# Canis lupus Transmembrane protein 43 (TMEM43)

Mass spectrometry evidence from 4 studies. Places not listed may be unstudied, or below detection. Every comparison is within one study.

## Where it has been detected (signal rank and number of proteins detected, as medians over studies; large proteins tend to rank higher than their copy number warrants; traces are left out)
mammary tumor: rank 220 of 2000 (1 study)
endothelial colony-forming cells: rank 660 of 7200 (1 study)
MDCK cells (Canis lupus familiaris with Influenza A virus): rank 900 of 1300 (1 study)

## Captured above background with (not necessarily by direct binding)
anti-GFP pull-downs from MDCK-C7 cells expressing tagged human claudins or GFP; claudin 18.2 pull-down vs GFP alone: 2.4-fold (n=4)